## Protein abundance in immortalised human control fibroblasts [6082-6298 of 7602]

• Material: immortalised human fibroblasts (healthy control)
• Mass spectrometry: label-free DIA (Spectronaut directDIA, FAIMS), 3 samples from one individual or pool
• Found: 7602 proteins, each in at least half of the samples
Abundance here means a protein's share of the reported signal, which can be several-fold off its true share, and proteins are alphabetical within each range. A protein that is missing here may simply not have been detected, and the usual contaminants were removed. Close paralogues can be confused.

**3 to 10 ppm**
ABCD1 [P33897]; ABCD4 [O14678]; ABHD5 [Q8WTS1]; ACVR1B [P36896]; AHR [P35869]; AKT1S1 [Q96B36]; AMPH [P49418]; ANKRD54 [Q6NXT1]; AP3M2 [P53677]; ARHGEF11 [O15085]; ARMH3 [Q5T2E6]; ASF1A [Q9Y294]; ATF2 [P15336]; ATP9A [O75110]; B4GALT5 [O43286]; BACH1 [O14867]; BCL2L2 [Q92843]; BCR [P11274]; BLTP3B [A0JNW5]; BMPR1A [P36894]; BTD [P43251]; BTRC [Q9Y297]; C3orf38 [Q5JPI3]; C6orf47 [O95873]; C7orf25 [Q9BPX7]; CCND1 [P24385]; CDK19 [Q9BWU1]; CENPV [Q7Z7K6]; CEP350 [Q5VT06]; CEP76 [Q8TAP6].
CHD6 [Q8TD26]; CHST12 [Q9NRB3]; CHURC1 [Q8WUH1]; CLGN [O14967]; CLOCK [O15516]; CNOT8 [Q9UFF9]; CSF1 [P09603]; CSNK1G2 [P78368]; CXorf38 [Q8TB03]; CYP2U1 [Q7Z449]; CYTH2 [Q99418]; DCAF11 [Q8TEB1]; DCHS1 [Q96JQ0]; DGAT1 [O75907]; DHPS [P49366]; DMD [P11532]; DNAJC30 [Q96LL9]; DPY19L3 [Q6ZPD9]; DUSP3 [P51452]; EHD3 [Q9NZN3]; EIF4ENIF1 [Q9NRA8]; ELF1 [P32519]; F8A1 [P23610]; FAM8A1 [Q9UBU6]; FASTKD1 [Q53R41]; FBLN5 [Q9UBX5]; FBXL6 [Q8N531]; FBXO21 [O94952]; FBXO3 [Q9UK99]; FLT1 [P17948].
FNBP1 [Q96RU3]; FOXJ2 [Q9P0K8]; GALM [Q96C23]; GFER [P55789]; GPRASP2 [Q96D09]; HACD2 [Q6Y1H2]; HAUS3 [Q68CZ6]; HEATR6 [Q6AI08]; HELZ [P42694]; HJURP [Q8NCD3]; HMCES [Q96FZ2]; HOXC9 [P31274]; HRH1 [P35367]; IFRD2 [Q12894]; IL10RB [Q08334]; IL7R [P16871]; INPP5B [P32019]; INSR [P06213]; ITPRIPL2 [Q3MIP1]; JRK [O75564]; KLHL42 [Q9P2K6]; KLHL7 [Q8IXQ5]; KXD1 [Q9BQD3]; L3MBTL3 [Q96JM7]; LCMT1 [Q9UIC8]; LDLRAP1 [Q5SW96]; LMCD1 [Q9NZU5]; LPGAT1 [Q92604]; LRR1 [Q96L50]; LRRC20 [Q8TCA0].
LYSMD3 [Q7Z3D4]; MAP2K4 [P45985]; MARCHF6 [O60337]; MARS2 [Q96GW9]; MBNL2 [Q5VZF2]; MED13L [Q71F56]; MED26 [O95402]; MED9 [Q9NWA0]; MEIS1 [O00470]; MLPH [Q9BV36]; MOCS2 [O96007]; MPP1 [Q00013]; MTFR1L [Q9H019]; MTRF1L [Q9UGC7]; MUS81 [Q96NY9]; MZT2B/MZT2A [Q6NZ67]; NADK [O95544]; NCAM1 [P13591]; NDOR1 [Q9UHB4]; NDUFAF6 [Q330K2]; NECAP1 [Q8NC96]; NFKBIA [P25963]; NGRN [Q9NPE2]; NLRX1 [Q86UT6]; NR1H2 [P55055]; OMA1 [Q96E52]; ORAI1 [Q96D31]; PANK3 [Q9H999]; PAXX [Q9BUH6]; PDCD2L [Q9BRP1].
PDCD7 [Q8N8D1]; PDE4DIP [Q5VU43]; PDP2 [Q9P2J9]; PHAF1 [Q9BSU1]; PHLDA3 [Q9Y5J5]; PIGH [Q14442]; PIGQ [Q9BRB3]; PLIN2 [Q99541]; PLXND1 [Q9Y4D7]; PMM1 [Q92871]; PNPO [Q9NVS9]; POLB [P06746]; POLE2 [P56282]; POM121 [Q96HA1]; POT1 [Q9NUX5]; PPP6R2 [O75170]; PRKACA [P17612]; PRPF39 [Q86UA1]; PTCD2 [Q8WV60]; PTPRS [Q13332]; PUDP [Q08623]; PXDC1 [Q5TGL8]; R3HCC1 [Q9Y3T6]; RAB2B [Q8WUD1]; RAB7B [Q96AH8]; RAD54B [Q9Y620]; RBIS [Q8N0T1]; RERE [Q9P2R6]; RIOK1 [Q9BRS2]; RIOK3 [O14730].
RPP21 [Q9H633]; RUNX3 [Q13761]; S100A9 [P06702]; SCYL3 [Q8IZE3]; SEC61A2 [Q9H9S3]; SERAC1 [Q96JX3]; SFMBT1 [Q9UHJ3]; SIRT2 [Q8IXJ6]; SKA2 [Q8WVK7]; SKI [P12755]; SLC19A1 [P41440]; SLC23A2 [Q9UGH3]; SLC25A30 [Q5SVS4]; SLC26A6 [Q9BXS9]; SMIM8 [Q96KF7]; SP2 [Q02086]; SPIN4 [Q56A73]; SPRY4 [Q9C004]; SSH1 [Q8WYL5]; STEAP1 [Q9UHE8]; TAB2 [Q9NYJ8]; TADA2A [O75478]; TAF1B [Q53T94]; TANC2 [Q9HCD6]; TCEAL4 [Q96EI5]; TDRD3 [Q9H7E2]; TENT2 [Q6PIY7]; TFAP4 [Q01664]; TGS1 [Q96RS0]; THAP12 [O43422].
THSD4 [Q6ZMP0]; TICAM2 [Q86XR7]; TINAGL1 [Q9GZM7]; TM7SF2 [O76062]; TMBIM6 [P55061]; TMCO3 [Q6UWJ1]; TMEM263 [Q8WUH6]; TMLHE [Q9NVH6]; TRAF6 [Q9Y4K3]; TRAPPC9 [Q96Q05]; TRIM13 [O60858]; TRMT61B [Q9BVS5]; TRPS1 [Q9UHF7]; TSHZ3 [Q63HK5]; TTC14 [Q96N46]; TTC7B [Q86TV6]; TUT4 [Q5TAX3]; TYSND1 [Q2T9J0]; UBAP1 [Q9NZ09]; UCKL1 [Q9NWZ5]; UNC119 [Q13432]; UNK [Q9C0B0]; USP33 [Q8TEY7]; USP42 [Q9H9J4]; USP6NL [Q92738]; VAMP4 [O75379]; VARS2 [Q5ST30]; VAV2 [P52735]; VHL [P40337]; VSIG10 [Q8N0Z9].
WDR45 [Q9Y484]; WHR1 [P49842]; ZBTB1 [Q9Y2K1]; ZFAND3 [Q9H8U3]; ZNF143 [P52747]; ZNF516 [Q92618]; ZNF532 [Q9HCE3].